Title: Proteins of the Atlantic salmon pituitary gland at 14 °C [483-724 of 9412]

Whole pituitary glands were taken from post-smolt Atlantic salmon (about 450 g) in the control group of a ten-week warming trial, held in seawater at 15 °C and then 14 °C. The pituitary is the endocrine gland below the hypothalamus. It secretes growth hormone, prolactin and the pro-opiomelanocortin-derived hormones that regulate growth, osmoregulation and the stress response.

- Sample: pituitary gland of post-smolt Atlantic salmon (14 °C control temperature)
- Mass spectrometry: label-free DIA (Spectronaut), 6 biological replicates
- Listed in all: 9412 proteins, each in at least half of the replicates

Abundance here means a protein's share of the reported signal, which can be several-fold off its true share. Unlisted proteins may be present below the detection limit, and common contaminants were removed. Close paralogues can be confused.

gdh2 (Glutamate dehydrogenase) [Q7ZZL0]: 0.025%; psma1 (Proteasome subunit alpha type) [B5DG53]: 0.025%; LOC106610326 (Purine nucleoside phosphorylase) [A0A1S3SL75]: 0.025%; LOC106591022 (Gasdermin PUB domain-containing protein) [A0A1S3QCJ2]: 0.025%; SYDC (Aspartate--tRNA ligase, cytoplasmic) [B5X3A5]: 0.025%; LOC106612084 (Neutral alpha-glucosidase AB-like isoform X1) [A0A1S3SVN0]: 0.025%; LOC106612789 (Serine/arginine-rich splicing factor 1B-like) [C0H9Z3]: 0.025%; rpl34 (60S ribosomal protein L34) [B5DGH5]: 0.025%; LOC106586175 (Catalase) [A0A1S3PLS6]: 0.025%; LOC106562702 (Voltage-dependent anion-selective channel protein 2-like isoform X1) [A0A1S3KY07]: 0.025%; LOC106612300 (ES1 protein homolog, mitochondrial-like) [A0A1S3SWU6]: 0.024%.
LOC106591438 (14-3-3 protein beta/alpha-A-like) [A0A1S3QDP9]: 0.024%; LOC106575987 (Copine-8 isoform X1) [A0A1S3MYF6]: 0.024%; arpc1a (Actin-related protein 2/3 complex subunit) [A0A1S3QRD5]: 0.024%; LOC106608593 (RNA-binding protein 4.1-like isoform X1) [A0A1S3SCM5]: 0.024%; LOC106584339 (Retinal Mueller cells isomerohydrolase isoform X1) [A0A1S3PBH0]: 0.024%; LOC106587169 (Secretogranin-3) [A0A1S3PSQ9]: 0.024%, found in 5 of 6; DYL1 (Dynein light chain) [B5X8A3]: 0.024%; H1 (Histone H1) [B9ENC7]: 0.024%; LOC106592621 (Calcium-regulated heat stable protein 1-like) [A0A1S3QI17]: 0.024%; LOC106611553 (Dihydropteridine reductase-like isoform X1) [A0A1S3SSN6]: 0.024%; pmm2 (Phosphomannomutase) [B5DFW8]: 0.024%.
LOC106585993 (Protein RUFY3-like) [A0A1S3PKQ1]: 0.024%; LOC106603110 (Neuronal migration protein doublecortin-like isoform X1) [A0A1S3RHX9]: 0.024%; LOC106566777 (cAMP-dependent protein kinase type II-alpha regulatory subunit-like isoform X1) [A0A1S3LJE4]: 0.024%; LOC106573845 (Aspartyl aminopeptidase) [A0A1S3MPH1]: 0.024%; LOC106589533 (Aconitate hydratase, mitochondrial) [A0A1S3Q538]: 0.023%; POMC (Pro-opiomelanocortin A2) [E1CBF8]: 0.023%, found in 5 of 6; rtn1 (Reticulon) [A0A1S3SPE9]: 0.023%; LOC106609228 (Adenosylhomocysteinase) [A0A1S3SFY5]: 0.023%; LOC106612536 (Alpha-2-macroglobulin-like) [A0A1S3SY27]: 0.023%; LOC106572481 (Ubiquitin-conjugating enzyme E2 variant 1 isoform X1) [A0A1S3MGI3]: 0.023%; LOC106577544 (Serine/threonine-protein phosphatase) [A0A1S3N6S5]: 0.023%.
LOC106608136 (Heat shock protein HSP 90-alpha-like) [A0A1S3SAI7]: 0.023%; LOC106561958 (Prothrombin) [A0A1S3KUC3]: 0.023%; LOC106609414 (28 kDa heat- and acid-stable phosphoprotein-like isoform X1) [A0A1S3SH75]: 0.023%; LOC106588119 (Transmembrane emp24 domain-containing protein 3-like) [A0A1S3PX33]: 0.023%; TCP4 (Activated RNA polymerase II transcriptional coactivator p15) [B5X9L2]: 0.023%; LOC106600852 (Collagen alpha-1(I) chain-like) [A0A1S3R8F9]: 0.023%; LOC106571586 (Heterogeneous nuclear ribonucleoprotein U-like) [A0A1S3MBG6]: 0.023%; LOC106588035 (Tubulin polymerization-promoting protein family member 3-like) [A0A1S3PX05]: 0.023%; ncoa5 (Nuclear receptor coactivator 5 isoform X1) [A0A1S3P7T0]: 0.023%; epd2 (Ependymin-2) [P28772]: 0.023%; pygma (Alpha-1,4 glucan phosphorylase) [B5DG55]: 0.023%.
LOC106601336 (Myosin-9-like isoform X1) [A0A1S3RAQ6]: 0.023%; UB2V1 (Ubiquitin-conjugating enzyme E2 variant 1) [B9EN45]: 0.023%; LOC106582471 (Heterogeneous nuclear ribonucleoprotein A3-like) [A0A1S3P0E0]: 0.023%; LOC106580202 (oxoglutarate dehydrogenase (succinyl-transferring)) [A0A1S3NM39]: 0.023%; col1a2 (Collagen alpha-2(I) chain isoform X1) [A0A1S3Q205]: 0.023%; CN37 (2',3'-cyclic-nucleotide 3'-phosphodiesterase) [C0H9F4]: 0.022%; LOC106588090 (Rho GDP-dissociation inhibitor 1-like) [A0A1S3PX71]: 0.022%; ATP5H (ATP synthase subunit d, mitochondrial) [C0H715]: 0.022%; DPP3 (Dipeptidyl peptidase 3) [B5X435]: 0.022%; LOC106565373 (non-specific serine/threonine protein kinase) [A0A1S3LA94]: 0.022%, found in 5 of 6; LOC106572199 (Thioredoxin-like protein 1 isoform X1) [A0A1S3MEY7]: 0.022%.
AMPB (Aminopeptidase B) [B5X4T6]: 0.022%; PSME1 (Proteasome activator complex subunit 1) [B9EPW1]: 0.022%; LOC106572922 (Host cell factor 1-like) [A0A1S3MIE4]: 0.022%; RL10A (Ribosomal protein) [B5DGV1]: 0.022%; WDR1 (WD repeat-containing protein 1) [B5X1Z0]: 0.022%; LOC106563390 (Vesicle-associated membrane protein 2-like) [A0A1S3L0D4]: 0.022%; hsdl2 (Hydroxysteroid dehydrogenase-like protein 2 isoform X1) [A0A1S3LUF9]: 0.022%; ALDH2 (Aldehyde dehydrogenase, mitochondrial) [B5X2T3]: 0.022%; LOC106600434 (Ubiquitin carboxyl-terminal hydrolase) [A0A1S3R4H6]: 0.022%; HMGB3 (High mobility group protein B3) [C0HBT7]: 0.022%; LOC106598511 (Reticulon) [A0A1S3QYR0]: 0.022%.
LOC106588296 (Cytosolic non-specific dipeptidase-like) [A0A1S3PZH2]: 0.022%; RL35A (60S ribosomal protein L35a) [C0H7D2]: 0.022%; LOC106584973 (AP complex subunit beta) [A0A1S3PEV0]: 0.022%; u2af2 (Splicing factor U2AF subunit) [A0A1S3N4F6]: 0.022%; LOC106579971 (Protein SET) [A0A1S3NKX2]: 0.022%; LOC106577998 (Protein NDRG2) [A0A1S3NA50]: 0.022%; psmd1 (26S proteasome non-ATPase regulatory subunit 1) [A0A1S3MPT7]: 0.022%; rpl38 (60S ribosomal protein L38) [B5DGJ3]: 0.022%; LOC106586750 (Malic enzyme) [A0A1S3PRC6]: 0.022%; gnao1 (Guanine nucleotide-binding protein G(O) subunit alpha isoform X1) [A0A1S3MMQ7]: 0.022%; APOA1 (Apolipoprotein A-I) [B5XBH3]: 0.022%.
SC11A (Signal peptidase complex catalytic subunit SEC11) [B5XAU9]: 0.022%; LOC106572118 (NSFL1 cofactor p47) [A0A1S3MEF0]: 0.022%; neu1 (Sialidase-1 isoform X1) [A0A1S3KZC8]: 0.022%; qars (glutamine--tRNA ligase) [A0A1S3LHA3]: 0.022%; RS17 (40S ribosomal protein S17) [B9EMI7]: 0.022%; LOC106571223 (Proteasome subunit alpha type) [B5DGU4]: 0.022%; pafah1b1-2 (Lissencephaly-1 homolog B) [B5X3C4]: 0.021%; LOC106578327 (Eukaryotic translation initiation factor 3 subunit C) [A0A1S3NAJ6]: 0.021%; LOC106565722 (Dolichyl-diphosphooligosaccharide--protein glycosyltransferase subunit 2) [A0A1S3LCC6]: 0.021%; LOC106605682 (Basal cell adhesion molecule-like isoform X1) [A0A1S3RYP0]: 0.021%; LOC100380691 (Guanine nucleotide-binding protein G(I)/G(S)/G(T) subunit beta-2) [A0A1S3RMN0]: 0.021%.
LOC106612786 (Glyoxalase domain-containing protein 4-like) [A0A1S3SZI4]: 0.021%; LOC106601016 (2',3'-cyclic-nucleotide 3'-phosphodiesterase) [A0A1S3R918]: 0.021%; fah (Fumarylacetoacetase) [A0A1S3KWU4]: 0.021%; PSA5 (Proteasome subunit alpha type) [B5X9F8]: 0.021%; LOC106589883 (Vinculin) [A0A1S3Q8Q1]: 0.021%; eif4a3 (Eukaryotic initiation factor 4A-III) [B5DG42]: 0.021%; LOC100380682 (Protein CDV3 homolog) [A0A1S3Q900]: 0.021%; LOC106605576 (Ras-related protein ORAB-1-like) [A0A1S3RX87]: 0.021%; LOC106588021 (V-type proton ATPase subunit) [A0A1S3PWT1]: 0.021%; ncl (Nucleolin) [A0A1S3MQ74]: 0.021%; PYGM (Alpha-1,4 glucan phosphorylase) [C0H8W5]: 0.021%.
rps20 (40S ribosomal protein S20) [A0A1S3Q7X9]: 0.021%; RL14 (60S ribosomal protein L14) [B5X7I1]: 0.021%; COPD (Coatomer subunit delta) [B5X2H8]: 0.021%; LOC106601350 (phenylalanine--tRNA ligase) [A0A1S3R9E7]: 0.021%; LOC106582147 (Splicing factor U2AF 35 kDa subunit isoform X1) [A0A1S3NYP7]: 0.021%; LOC106585124 (Serine/threonine-protein phosphatase) [A0A1S3PGA5]: 0.021%; LOC106572756 (Keratin, type I cytoskeletal 18) [A0A1S3MHK7]: 0.021%; LOC106565239 (thioredoxin-disulfide reductase) [A0A1S3L9H1]: 0.021%; hnrpg (Heterogeneous nuclear ribonucleoprotein G isoform X1) [A0A1S3RRK8]: 0.021%; UB2L3 (Ubiquitin-conjugating enzyme E2 L3) [B5XD07]: 0.021%; psmf1 (Proteasome inhibitor PI31 subunit) [B5DGA4]: 0.021%.
srm (Spermidine synthase) [A0A1S3ME06]: 0.021%; LOC106602585 (Pre-mRNA-processing factor 19) [A0A1S3RF47]: 0.021%; LOC106582466 (RNA-binding protein 45-like) [A0A1S3P0F0]: 0.021%; LOC106583920 (AP-2 complex subunit alpha) [A0A1S3P947]: 0.021%; FKB10 (peptidylprolyl isomerase) [C0HAV9]: 0.02%; LOC106571012 (Titin-like) [A0A1S3M7E1]: 0.02%, found in 5 of 6; ptbp2 (Polypyrimidine tract-binding protein 2 isoform X1) [A0A1S3NCJ5]: 0.02%; LOC106608583 (Ras-related protein Rab-1B) [A0A1S3SCL6]: 0.02%; LOC106602389 (High mobility group protein B2-like isoform X1) [A0A1S3REB9]: 0.02%; LOC106584198 (Uncharacterized protein isoform X1) [A0A1S3PAU2]: 0.02%; LOC106596865 (3-hydroxyisobutyrate dehydrogenase) [A0A1S3QUL6]: 0.02%.
LOC106568976 (Gelsolin-like) [A0A1S3LWQ4]: 0.02%; HNRPC (Heterogeneous nuclear ribonucleoprotein C-like isoform X1) [B5X3G1]: 0.02%; dlat (Acetyltransferase component of pyruvate dehydrogenase complex) [A0A1S3RNK4]: 0.02%; PUR9 (Bifunctional purine biosynthesis protein ATIC) [B5X2R0]: 0.02%; LOC106566469 (Minor histocompatibility antigen H13-like isoform X1) [A0A1S3LGQ2]: 0.02%, found in 5 of 6; RS5 (40S ribosomal protein S5) [B5DGY6]: 0.02%; LOC106565631 (Isotocin-neurophysin IT 1-like isoform X1) [A0A1S3LBT7]: 0.02%, found in 5 of 6; LOC106573542 (Scaffold attachment factor B2-like isoform X1) [A0A1S3MMV4]: 0.02%; pura (Transcriptional activator protein Pur-alpha) [A0A1S3SVX6]: 0.02%; SFRS2 (Serine/arginine-rich splicing factor 2 isoform X1) [B5XDF3]: 0.02%; SYAC (Alanine--tRNA ligase) [B5X2C6]: 0.02%.
rtn4 (Reticulon) [A0A1S3N4P5]: 0.02%; XPP1 (Xaa-Pro aminopeptidase 1) [B5X374]: 0.02%; LOC106563285 (Ras-related protein Rab-14) [A0A1S3KZT1]: 0.02%; LOC106603917 (Heterogeneous nuclear ribonucleoprotein H-like isoform X1) [A0A1S3RMX1]: 0.02%; LOC106596517 (NADH-ubiquinone oxidoreductase 75 kDa subunit, mitochondrial-like) [A0A1S3QT96]: 0.02%; LOC106612535 (Alpha-2-macroglobulin-like isoform X1) [A0A1S3SY17]: 0.02%; ubp5 (Ubiquitin carboxyl-terminal hydrolase) [B5X4M3]: 0.02%; S100B (Calcium binding protein beta) [B9ELB9]: 0.02%; LOC106567028 (Neural cell adhesion molecule L1-like isoform X1) [A0A1S3LK06]: 0.02%; LOC106602057 (Coilin-like isoform X1) [A0A1S3RC93]: 0.02%, found in 5 of 6; IF2G (protein-synthesizing GTPase) [C0HA50]: 0.02%.
LOC106581329 (von Willebrand factor A domain-containing protein 5A-like isoform X1) [A0A1S3NTQ9]: 0.019%; LOC106572961 (Ubiquitin-like modifier-activating enzyme 1) [A0A1S3MIW8]: 0.019%; PSMD2 (26S proteasome non-ATPase regulatory subunit 2) [C0H8V2]: 0.019%; FLOT1 (Flotillin) [B5X3E3]: 0.019%; pp2bc (Serine/threonine-protein phosphatase) [A0A1S3L047]: 0.019%; LOC106560280 (Uncharacterized protein isoform X1) [A0A1S3KIT4]: 0.019%; LOC106613122 (Secretogranin-2-like) [A0A1S3T1U3]: 0.019%, found in 5 of 6; ADRM1 (ADRM1) [B5X4I1]: 0.019%; LOC106571090 (Serine/arginine-rich splicing factor 5-like isoform X1) [A0A1S3M7M3]: 0.019%; tardbp (TAR DNA-binding protein 43) [A0A1S3MDY6]: 0.019%; LOC106564818 (GDP-L-fucose synthase) [A0A1S3L6X3]: 0.019%.
LOC106564086 (A-kinase anchor protein 8-like isoform X1) [A0A1S3L3K9]: 0.019%; DDX5 (RNA helicase) [C0HB50]: 0.019%; LOC106611802 (Saxitoxin and tetrodotoxin-binding protein 1-like) [A0A1S3SU51]: 0.019%; LOC106584548 (Dihydrolipoyl dehydrogenase) [A0A1S3PCX0]: 0.019%; TMA20 (Malignant T-cell-amplified sequence) [B5XEV2]: 0.019%; COII (Cytochrome c oxidase subunit 2) [E2JDK6]: 0.019%; LOC106587025 (oxoglutarate dehydrogenase (succinyl-transferring)) [A0A1S3PRS0]: 0.019%; LOC106583210 (RuvB-like helicase) [A0A1S3P4V6]: 0.019%; sucla2 (Succinate--CoA ligase) [A0A1S3PNS2]: 0.019%; cpsf6 (Cleavage and polyadenylation specificity factor subunit 6) [A0A1S3SIX1]: 0.019%; SYNC (asparagine--tRNA ligase) [B5X340]: 0.019%.
LOC106605687 (Apolipoprotein A-II) [A0A1S3RYP1]: 0.019%; PYGB (Alpha-1,4 glucan phosphorylase) [C0H9H1]: 0.019%; VIGLN (Vigilin) [C0HA19]: 0.019%; LOC106611772 (histidine--tRNA ligase) [A0A1S3STX0]: 0.019%; PSD12 (26S proteasome non-ATPase regulatory subunit 12) [B5X386]: 0.019%; LOC106608292 (Transmembrane emp24 domain-containing protein 10-like) [A0A1S3SBB1]: 0.019%; LOC106590227 (Annexin) [A0A1S3QAP8]: 0.019%; shmt2 (Serine hydroxymethyltransferase) [B5X423]: 0.019%; apeh (Acylamino-acid-releasing enzyme) [A0A1S3LGL8]: 0.019%; pafah1b1-1 (Lissencephaly-1 homolog A) [B5X3Z6]: 0.018%; phb (Prohibitin) [B5X2M2]: 0.018%.
LOC106574070 (ELAV-like protein) [A0A1S3MPD6]: 0.018%; LOC106613692 (Scaffold attachment factor B2-like isoform X1) [A0A1S3T528]: 0.018%; LOC106589465 [A0A1S3Q4P4]: 0.018%; PSB2 (Proteasome subunit beta) [B5XFU2]: 0.018%; LOC106603157 (Pyruvate carboxylase) [A0A1S3RIB8]: 0.018%; LOC106600714 (Mitogen-activated protein kinase) [A0A1S3R5W8]: 0.018%; LOC106583922 (Protein arginine N-methyltransferase 1-like isoform X1) [A0A1S3P8V9]: 0.018%; NDUAC (NADH dehydrogenase [ubiquinone] 1 alpha subcomplex subunit 12) [B5XCH2]: 0.018%; LOC106579706 (Proteasome activator complex subunit 2-like) [A0A1S3NIT1]: 0.018%; LOC106606543 (Coagulation factor X-like) [C0HAZ4]: 0.018%; rpl27a (60S ribosomal protein L27a) [M4V3H3]: 0.018%.
CBX3 (Chromobox protein homolog 3) [B5X5R0]: 0.018%; LOC106594233 (Kinectin-like isoform X1) [A0A1S3QM35]: 0.018%; LOC106590178 (Poly(U)-binding-splicing factor PUF60-like isoform X1) [A0A1S3Q8P7]: 0.018%; LOC106605262 (Septin) [A0A1S3RV69]: 0.018%; THIM (3-ketoacyl-CoA thiolase, mitochondrial) [B5X2A5]: 0.018%; rpl3l (60S ribosomal protein L3-like) [B5DGC3]: 0.018%; LOC106603146 (U4/U6.U5 tri-snRNP-associated protein 1-like) [A0A1S3RJB1]: 0.018%, found in 5 of 6; ruvbl2 (RuvB-like helicase) [A0A1S3RHE4]: 0.018%; LOC106566972 (Keratin, type I cytoskeletal 18-like isoform X1) [A0A1S3LJY3]: 0.018%; LAB (Lupus La protein homolog B) [C0HAU7]: 0.018%; eif3e (Eukaryotic translation initiation factor 3 subunit E) [B5DGH9]: 0.018%.
SFRS9 (Splicing factor, arginine/serine-rich 9) [B5X448]: 0.018%; PEPL1 (Probable aminopeptidase NPEPL1) [B5X304]: 0.018%; LOC106562343 (Xaa-Pro dipeptidase-like) [A0A1S3KVJ7]: 0.018%; LOC106567969 (Clathrin heavy chain) [A0A1S3LRC1]: 0.018%; DDB1 (DNA damage-binding protein 1) [C0H989]: 0.018%; LOC106589296 (26S proteasome non-ATPase regulatory subunit 11B) [A0A1S3Q3J3]: 0.018%; LOC106570068 (Carnitine O-acetyltransferase-like) [A0A1S3M396]: 0.018%; LOC106568830 (ATP-dependent 6-phosphofructokinase) [A0A1S3LVK0]: 0.018%; vps35 (Vacuolar protein sorting-associated protein 35) [A0A1S3KTR4]: 0.018%; LOC106573080 (Dynamin-1-like protein isoform X1) [A0A1S3MJH7]: 0.018%; LOC106584153 (Ubiquitin carboxyl-terminal hydrolase) [A0A1S3PAF4]: 0.018%.
LOC106566800 (Microtubule-associated protein RP/EB family member 1-like) [A0A1S3LIM3]: 0.018%; AHSA1 (Activator of 90 kDa heat shock protein ATPase homolog 1) [B5X241]: 0.018%; RUXE (Small nuclear ribonucleoprotein E) [B5X6H9]: 0.018%; METK1 (S-adenosylmethionine synthase) [C0H8K5]: 0.017%; LOC106610795 (glutaminyl-peptide cyclotransferase) [A0A1S3SNE3]: 0.017%; LOC106603690 (Serine/arginine-rich splicing factor 7-like isoform X2) [A0A1S3RLF3]: 0.017%; g6pd (Glucose-6-phosphate 1-dehydrogenase) [A0A1S3LHL5]: 0.017%; LOC106589612 (Fatty acid synthase) [A0A1S3Q5U3]: 0.017%, found in 5 of 6; LOC106604570 (Calnexin-like isoform X1) [A0A1S3RSJ5]: 0.017%; RL3 (60S ribosomal protein L3) [B5X7J4]: 0.017%; CMTD1 (Catechol O-methyltransferase domain-containing protein 1) [B5XAG8]: 0.017%.
ap180 (Clathrin coat assembly protein AP180 isoform X1) [A0A1S3M9X5]: 0.017%; rpl28 (60S ribosomal protein L28) [B5DGI1]: 0.017%; LOC106595673 (Complement factor H-like) [A0A1S3QR20]: 0.017%; LOC106583719 (DNA replication licensing factor MCM2) [A0A1S3P811]: 0.017%; rpl32 (60S ribosomal protein L32) [B5DG97]: 0.017%; LOC106610028 (Succinate--CoA ligase) [A0A1S3SJV4]: 0.017%; srsf9 (Serine/arginine-rich splicing factor 9) [A0A1S3PF00]: 0.017%; LOC106592054 (Cartilage acidic protein 1-like) [A0A1S3QHK3]: 0.017%; RS3 (DNA-(apurinic or apyrimidinic site) lyase) [B5DGY4]: 0.017%; LOC106604892 (ADP-ribosylation factor-like protein 3) [A0A1S3RT80]: 0.017%; LOC106580837 (Proteasome subunit alpha type) [A0A1S3NQV8]: 0.017%.
gart (Trifunctional purine biosynthetic protein adenosine-3) [A0A1S3MUM9]: 0.017%; sptan1 (Spectrin alpha chain, non-erythrocytic 1 isoform X1) [A0A1S3M5F3]: 0.017%; LOC106600551 (non-specific serine/threonine protein kinase) [A0A1S3R523]: 0.017%; TBA (Tubulin alpha chain) [B5X0S5]: 0.017%; LOC106594418 (Protein NOXP20-like) [A0A1S3QMR4]: 0.017%; GCDH (Glutaryl-CoA dehydrogenase, mitochondrial) [B5X3U9]: 0.017%; LOC106562504 (proton-translocating NAD(P)(+) transhydrogenase) [A0A1S3KWA4]: 0.017%; LOC106584177 (Glutamine synthetase) [A0A1S3PAD1]: 0.017%; LOC106587404 (Aspartate aminotransferase) [A0A1S3PU63]: 0.017%; SCMC1 (Calcium-binding mitochondrial carrier protein SCaMC-1) [B5X2X8]: 0.017%; LOC106574100 (Tumor protein p63-regulated gene 1-like protein) [A0A1S3MPI2]: 0.017%.